Hnrnpab – Heterogeneous nuclear ribonucleoprotein A/B in Mus musculus [Q99020] (entries 1 to 281 of 563)

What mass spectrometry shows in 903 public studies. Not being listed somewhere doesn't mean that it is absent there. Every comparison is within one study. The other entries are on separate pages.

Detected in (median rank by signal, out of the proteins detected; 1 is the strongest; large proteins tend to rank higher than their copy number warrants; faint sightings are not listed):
• hepatoma cells; no. 20 of 8600 (1 study)
• inhibitory forebrain neurons; no. 22 of 3800 (1 study)
• lung adenocarcinoma cells; no. 29 of 5500 (1 study)
• forebrain excitatory neurons; no. 32 of 4700 (1 study)
• pancreatic cancer cells; no. 48 of 7100 (1 study)
• renal proximal tubule cells; no. 27 of 2000 (1 study)
• neuroblastoma tumor; no. 60 of 8200 (2 studies, 38 to 83)
• Hepa 1-6 cells; no. 62 of 7800 (1 study)
• Renca cells; no. 23 of 920 (1 study)
• Neuro-2a cells; no. 56 of 5200 (4 studies, 21 to 140)
• pancreatic epithelial cells; no. 61 of 5400 (1 study)
• muscle stem cells; no. 68 of 5900 (2 studies, 43 to 92)
• activated T cells; no. 43 of 2300 (1 study)
• neocortex; no. 68 of 5100 (1 study)
• activated splenocytes; no. 74 of 5000 (1 study)
• MEF cells; no. 77 of 5100 (1 study)
• LSK hematopoietic stem and progenitor cells; no. 43 of 1500 (1 study)
• IMG microglial cells; no. 100 of 7700 (2 studies, 57 to 140)
• spinal cord neural stem cells; no. 86 of 5400 (1 study)
• mIMCD-3 cells; no. 86 of 5100 (2 studies, 49 to 120)
• embryonic cerebral cortex; no. 95 of 6200 (2 studies, 85 to 100)
• small cell lung cancer cells; no. 95 of 5700 (1 study)
• rod photoreceptors; no. 41 of 1100 (1 study)
• somites; no. 110 of 7500 (1 study)
• anterior presomitic mesoderm; no. 110 of 7500 (1 study)
• cortical projection neurons; no. 50 of 1400 (1 study)
• mast cells; no. 110 of 6600 (1 study)
• leukemia stem cells; no. 110 of 6100 (2 studies, 80 to 130)
• intestinal epithelial cells; no. 120 of 7300 (1 study)
• bone marrow stromal cells; no. 42 of 800 (1 study)
• gastruloids; no. 110 of 5000 (1 study)
• cortical GFP-negative cells; no. 100 of 3900 (2 studies, 90 to 110)
• marginal zone B cells; no. 110 of 4900 (1 study)
• splenic marginal zone B cells; no. 110 of 4900 (1 study)
• Hoxb8 progenitor cells; no. 110 of 4800 (1 study)
• kidney medullary cells; no. 110 of 4200 (1 study)
• RAW264.7 cells (Mus musculus with Streptococcus suis); no. 87 of 2800 (1 study)
• pluripotent stem cells; no. 140 of 7000 (1 study)
• spermatogonia; no. 130 of 5900 (2 studies, 110 to 140)
• skin fibroblasts; no. 120 of 5400 (1 study)
• cardiac outflow tract; no. 140 of 6200 (1 study)
• lymph node T cells; no. 140 of 7000 (1 study)
• macrophages; no. 130 of 5500 (2 studies, 98 to 160)
• preCFU-E bone marrow progenitors; no. 120 of 4400 (1 study)
• C2C12 cells; no. 140 of 6100 (2 studies, 120 to 150)
• preMegE bone marrow progenitors; no. 120 of 4200 (1 study)
• forearm bone; no. 140 of 6400 (1 study)
• mammary tumor cells; no. 94 of 2800 (2 studies, 79 to 110)
• induced regulatory T cells; no. 110 of 3800 (1 study)
• posterior presomitic mesoderm; no. 160 of 7400 (1 study)
• retinal progenitor cells; no. 120 of 4700 (1 study)
• CD8+ T cells; no. 150 of 6500 (15 studies, middle half 100 to 160)
• iKras PDAC cells; no. 130 of 5100 (1 study)
• pre-B cells; no. 100 of 3000 (2 studies, 62 to 140)
• pelvis; no. 150 of 6100 (1 study)
• head; no. 150 of 5800 (1 study)
• spermatocytes; no. 160 of 7000 (1 study)
• Pfa1 embryonic fibroblasts; no. 86 of 1900 (1 study)
• primary myoblasts; no. 140 of 5000 (2 studies, 100 to 180)
• thymus; no. 180 of 7800 (3 studies, 150 to 260)
• spleen; no. 160 of 6100 (13 studies, middle half 140 to 270)
• blood basophils; no. 120 of 3700 (1 study)
• RAW264.7 cells; no. 130 of 3800 (6 studies, 88 to 200)
• cortical cultures (Mus musculus with Human alphaherpesvirus 1); no. 140 of 4100 (1 study)
• CGR8 cells; no. 160 of 6000 (1 study)
• dentate gyrus granule cell layer; no. 130 of 3700 (1 study)
• bone marrow pro/pre-B cells; no. 140 of 4200 (1 study)
• neural retina; no. 170 of 6200 (2 studies, 120 to 230)
• fetal liver HSPCs; no. 140 of 3800 (1 study)
• J774A.1 cells; no. 130 of 3200 (2 studies, 83 to 170)
• embryonic stem cells; no. 160 of 4900 (26 studies, middle half 100 to 230)
• cortical cultures; no. 120 of 2700 (2 studies, 53 to 190)
• embryonic fibroblasts; no. 160 of 4800 (26 studies, middle half 100 to 270)
• neural stem cells; no. 140 of 3600 (4 studies, 68 to 370)
• paw skin; no. 200 of 6900 (2 studies, 140 to 260)
• cancer-associated fibroblasts; no. 180 of 5500 (1 study)
• AML12 cells; no. 160 of 4100 (3 studies, 120 to 160)
• immortalized bone marrow-derived macrophages; no. 170 of 4400 (5 studies, 130 to 280)
• cortical neurons (Mus musculus with West Nile virus); no. 180 of 4800 (1 study)
• B16 cells; no. 190 of 5600 (1 study)
• NSC-34 cells; no. 210 of 6300 (1 study)
• granulosa cells; no. 150 of 3200 (1 study)
• intestinal organoids; no. 180 of 4600 (3 studies, 110 to 220)
• Ba/F3 cells; no. 190 of 4900 (3 studies, 140 to 230)
• embryo head; no. 230 of 7400 (1 study)
• LM3 cells; no. 200 of 5800 (1 study)
• NIH-3T3 cells; no. 170 of 4100 (10 studies, middle half 120 to 210)
• blood progenitor cells; no. 250 of 8300 (1 study)
• CD4+ T cells; no. 210 of 6100 (9 studies, middle half 120 to 300)
• C2C12 myoblasts; no. 110 of 1700 (1 study)
• Y1 cells; no. 160 of 3400 (1 study)
• BMA3.1A7 cells; no. 210 of 5500 (1 study)
• ovary; no. 230 of 6900 (2 studies, 120 to 350)
• tenocytes; no. 220 of 6200 (1 study)
• cone photoreceptors; no. 94 of 1100 (1 study)
• astrocytes; no. 240 of 6800 (2 studies, 110 to 360)
• activated B cells; no. 260 of 7800 (2 studies, 250 to 260)
• calvarial osteoblasts; no. 200 of 4800 (1 study)
• bone marrow inflammatory monocytes; no. 240 of 6700 (1 study)
• CLU177 cells; no. 190 of 4100 (1 study)
• pancreatic islets; no. 220 of 5500 (7 studies, 150 to 620)
• cardiac endothelial cells; no. 140 of 2100 (1 study)
• MutuDC cells; no. 240 of 6400 (1 study)
• MIN6 cells; no. 230 of 5600 (2 studies, 110 to 350)
• fibroblasts; no. 240 of 6400 (2 studies, 240 to 250)
• ML-1 cells; no. 260 of 7000 (1 study)
• spinal cord stem cell cultures; no. 220 of 4900 (1 study)
• NCU10K cells; no. 190 of 3600 (1 study)
• B cells; no. 250 of 6000 (3 studies, 190 to 360)
• T-cell blasts; no. 210 of 4100 (1 study)
• Hoxb8-derived neutrophils; no. 200 of 3900 (1 study)
• cytotoxic T cells; no. 260 of 6600 (5 studies, 150 to 290)
• round spermatids; no. 260 of 6100 (2 studies, 220 to 300)
• hematopoietic progenitor cells; no. 270 of 6600 (1 study)
• lineage-negative bone marrow cells; no. 210 of 4000 (1 study)
• Th17 cells; no. 230 of 4600 (2 studies, 130 to 330)
• hematopoietic stem cells; no. 130 of 1500 (3 studies, 83 to 140)
• lung tumor-derived cells; no. 140 of 1800 (1 study)
• BV-2 cells; no. 270 of 6000 (5 studies, 130 to 320)
• colon crypt stem cells; no. 140 of 1600 (1 study)
• blood myeloid cells; no. 270 of 6000 (1 study)
• blastocyst; no. 220 of 4200 (5 studies, 220 to 260)
• femur; no. 210 of 3700 (2 studies, 120 to 310)
• spleen B cells; no. 270 of 5900 (2 studies, 210 to 330)
• colon epithelium (Mus musculus with Citrobacter rodentium); no. 280 of 6300 (1 study)
• hippocampal neurons; no. 300 of 7300 (2 studies, 280 to 320)
• splenic CD4+ T cells; no. 150 of 1700 (1 study)
• back skin; no. 220 of 3600 (1 study)
• pancreatic beta cells; no. 190 of 2700 (2 studies, 160 to 220)
• Pfa1 cells; no. 240 of 4100 (1 study)
• bEnd.3 cells; no. 270 of 5300 (2 studies)
• intestine; no. 290 of 6000 (4 studies, 93 to 1200)
• microglia; no. 280 of 5600 (10 studies, middle half 180 to 510)
• natural killer cells; no. 260 of 4600 (1 study)
• Th2 cells; no. 330 of 7200 (2 studies, 220 to 440)
• AML cells; no. 290 of 5600 (1 study)
• Paneth cells; no. 270 of 4600 (1 study)
• cortical neurons; no. 280 of 4900 (9 studies, middle half 190 to 530)
• naive CD8+ T cells; no. 270 of 4700 (2 studies, 260 to 290)
• KP-1 cells; no. 240 of 3600 (1 study)
• small intestine epithelium; no. 260 of 4200 (2 studies, 260 to 270)
• lung tumor; no. 290 of 5000 (2 studies, 140 to 440)
• retina; no. 230 of 3000 (16 studies, middle half 150 to 540)
• Hoxb8-derived macrophages; no. 270 of 4300 (1 study)
• lung neutrophils; no. 260 of 4000 (2 studies, 240 to 290)
• muscle satellite cells; no. 220 of 2700 (1 study)
• Paneth cells (Mus musculus with Salmonella enterica); no. 290 of 4600 (1 study)
• bone marrow monocytes; no. 270 of 4100 (1 study)
• calvaria; no. 290 of 4600 (1 study)
• T cells; no. 310 of 5100 (4 studies, 110 to 530)
• neural progenitor cells; no. 210 of 2400 (3 studies, 130 to 360)
• cerebral microvessels; no. 210 of 2300 (1 study)
• RIL-175 cells; no. 190 of 1900 (1 study)
• CT26 cells; no. 200 of 2100 (1 study)
• hippocampal CA pyramidal cell layer; no. 270 of 3800 (1 study)
• C2C12 myotubes; no. 280 of 3700 (4 studies, 130 to 1800)
• spinal cord macrophages; no. 420 of 8400 (1 study)
• Hoxb8-FL cells; no. 240 of 2600 (1 study)
• gonadal white adipocytes; no. 410 of 7600 (1 study)
• colon absorptive progenitor cells; no. 190 of 1600 (1 study)
• splenic red pulp macrophages; no. 380 of 6400 (1 study)
• naive CD4+ T cells; no. 280 of 3500 (4 studies, 190 to 410)
• forepaw; no. 280 of 3500 (1 study)
• immortalized macrophages; no. 280 of 3400 (2 studies, 200 to 360)
• spleen T cells; no. 280 of 3300 (1 study)
• dorsal root ganglion; no. 430 of 7900 (3 studies, 360 to 570)
• peritoneal macrophages; no. 400 of 6800 (1 study)
• brain endothelial cells; no. 280 of 3100 (7 studies, 160 to 690)
• B16-F10 cells; no. 430 of 7400 (1 study)
• bone marrow neutrophils; no. 310 of 3700 (4 studies, 110 to 330)
• γδT17 cells; no. 390 of 6100 (1 study)
• LLC cells; no. 370 of 5500 (1 study)
• monocytic MDSCs; no. 220 of 1900 (1 study)
• glomerulus; no. 330 of 4200 (5 studies, 150 to 760)
• 3T3-L1 adipocytes; no. 280 of 3000 (1 study)
• lung fibroblasts; no. 430 of 7100 (1 study)
• colon tuft cells; no. 160 of 830 (1 study)
• KPK cells; no. 340 of 3700 (1 study)
• colon secretory progenitor cells; no. 190 of 1100 (1 study)
• colon epithelial cells; no. 400 of 4700 (5 studies, 200 to 680)
• primary hepatocytes; no. 410 of 4900 (2 studies, 230 to 580)
• skin; no. 300 of 2600 (4 studies, 200 to 520)
• colon enterocytes; no. 220 of 1500 (1 study)
• cultured microglia; no. 490 of 7000 (1 study)
• pericytes; no. 410 of 5000 (1 study)
• morula; no. 290 of 2400 (4 studies, 110 to 450)
• osteoclasts; no. 350 of 3400 (1 study)
• skeletal muscle endothelial cells; no. 170 of 810 (1 study)
• frontal cortex; no. 440 of 5400 (2 studies, 250 to 620)
• tail tendon; no. 290 of 2300 (1 study)
• distal colon; no. 470 of 6000 (1 study)
• EpH4 cells; no. 260 of 1800 (1 study)
• bone marrow-derived macrophages; no. 360 of 3600 (13 studies, middle half 270 to 460)
• peritoneal exudate cells; no. 420 of 4700 (1 study)
• lung; no. 440 of 5000 (22 studies, middle half 280 to 660)
• jejunum; no. 420 of 4500 (4 studies, 270 to 2500)
• heart endothelial cells; no. 180 of 820 (1 study)
• olfactory bulb; no. 400 of 3600 (3 studies, 130 to 640)
• proximal colon; no. 510 of 5900 (1 study)
• alveolar macrophages; no. 420 of 4000 (1 study)
• hepatocytes; no. 420 of 3900 (5 studies, 170 to 1400)
• visceral adipose tissue; no. 540 of 6300 (2 studies, 500 to 580)
• kidney glomerulus; no. 630 of 8800 (1 study)
• adipose tissue; no. 540 of 6500 (1 study)
• TtT/GF cells; no. 300 of 2000 (1 study)
• dorsal root ganglion macrophages; no. 290 of 1900 (1 study)
• bone marrow-derived dendritic cells; no. 370 of 2900 (2 studies, 270 to 460)
• intestinal crypts; no. 420 of 3800 (2 studies, 260 to 590)
• testis; no. 500 of 5200 (9 studies, middle half 320 to 620)
• bone marrow; no. 360 of 2600 (5 studies, 140 to 670)
• circle of Willis; no. 440 of 4000 (1 study)
• sublingual gland; no. 440 of 3900 (1 study)
• intestinal dendritic cells; no. 170 of 580 (1 study)
• PMJ2-R cells; no. 140 of 370 (1 study)
• N9 microglia; no. 580 of 6300 (1 study)
• cecum; no. 480 of 4200 (1 study)
• periodontal ligament; no. 170 of 500 (1 study)
• lung endothelial cells; no. 220 of 900 (1 study)
• cochlea; no. 270 of 1300 (1 study)
• liver endothelial cells; no. 480 of 4100 (1 study)
• peripheral nerve; no. 410 of 2900 (1 study)
• pancreas; no. 530 of 4800 (4 studies, 440 to 600)
• ileum; no. 300 of 1600 (3 studies, 140 to 450)
• small intestine; no. 600 of 6000 (2 studies, 360 to 840)
• hepatocellular carcinoma tumor; no. 260 of 1100 (1 study)
• liver sinusoidal endothelial cells; no. 630 of 6500 (1 study)
• forebrain; no. 540 of 4700 (2 studies, 250 to 830)
• bone marrow-derived dendritic cells (Mus musculus with Murine coronavirus); no. 400 of 2600 (1 study)
• colon; no. 460 of 3300 (12 studies, middle half 240 to 540)
• lymph node fibroblastic reticular cells; no. 430 of 2800 (1 study)
• reprogrammed hepatocytes; no. 510 of 3800 (1 study)
• seminal vesicle; no. 190 of 560 (1 study)
• epididymal white adipose tissue; no. 570 of 4800 (5 studies, 480 to 1000)
• colon (Mus musculus with Citrobacter rodentium); no. 570 of 4700 (1 study)
• subcutaneous adipose tissue; no. 660 of 6200 (2 studies, 650 to 670)
• prostate; no. 470 of 3100 (2 studies, 440 to 500)
• MC3T3 cells; no. 190 of 480 (1 study)
• GT1-7 cells; no. 520 of 3700 (1 study)
• primary neurons; no. 830 of 9200 (1 study)
• pancreatic cancer organoids; no. 640 of 5100 (1 study)
• J774A.1 cells (Mus musculus with Mycobacterium smegmatis); no. 190 of 430 (1 study)
• sciatic nerve; no. 670 of 5500 (6 studies, 580 to 1100)
• brainstem; no. 640 of 5000 (2 studies, 360 to 920)
• stomach; no. 800 of 7700 (3 studies, 220 to 2000)
• aortic root; no. 450 of 2400 (1 study)
• mesangial cells; no. 540 of 3500 (1 study)
• bone marrow-derived macrophages (Mus musculus with Mycobacterium avium); no. 430 of 2100 (1 study)
• podocytes; no. 680 of 5500 (2 studies, 570 to 800)
• cerebellum; no. 560 of 3500 (12 studies, middle half 490 to 800)
• thoracic aorta; no. 630 of 4400 (2 studies, 500 to 750)
• alveolar type 2 cells; no. 580 of 3700 (1 study)
• lens; no. 530 of 3100 (2 studies, 270 to 800)
• gastric epithelial cells; no. 640 of 4400 (1 study)
• pulmonary artery smooth muscle cells; no. 460 of 2200 (1 study)
• subcutaneous white adipose tissue; no. 770 of 6100 (3 studies, 450 to 1900)
• right atrium; no. 750 of 5500 (2 studies, 530 to 970)
• cardiomyocytes; no. 760 of 5500 (3 studies, 610 to 1200)
• cornea; no. 300 of 880 (1 study)
• saliva; no. 540 of 2700 (1 study)
• left atrium; no. 760 of 5300 (2 studies, 460 to 1100)
• liver; no. 700 of 4500 (95 studies, middle half 570 to 1000)
• cultured hippocampal neurons; no. 700 of 4400 (1 study)
• glomerular endothelial cells; no. 670 of 4000 (1 study)
• hypothalamus; no. 830 of 6000 (7 studies, 360 to 1300)
• embryonic heart ventricle; no. 240 of 500 (1 study)
• kidney (Mus musculus with Mouse kidney parvovirus); no. 490 of 2100 (1 study)
• aorta; no. 580 of 2800 (6 studies, 260 to 890)
• cornea (Mus musculus with Homo sapiens); no. 320 of 830 (1 study)
• kidney; no. 760 of 4600 (27 studies, middle half 490 to 950)
• trachea; no. 400 of 1300 (1 study)
• superior mesenteric artery; no. 560 of 2400 (1 study)
• liver-recruited macrophages; no. 780 of 4600 (1 study)
• 8-cell embryo; no. 510 of 1900 (4 studies, 410 to 590)
• left ventricle; no. 810 of 4700 (6 studies, 580 to 1300)
• brown adipose tissue; no. 780 of 4300 (11 studies, middle half 650 to 850)
• heart; no. 700 of 3400 (34 studies, middle half 620 to 950)
• mammary xenograft tumor (Homo sapiens with Mus musculus); no. 1100 of 8100 (1 study)
• myeloid-derived suppressor cells; no. 230 of 340 (1 study)
• muscle; no. 760 of 3500 (2 studies, 660 to 850)
• ileum (Mus musculus with Schistosoma mansoni); no. 420 of 1100 (1 study)
• cortico-hippocampal neurons; no. 800 of 3800 (1 study)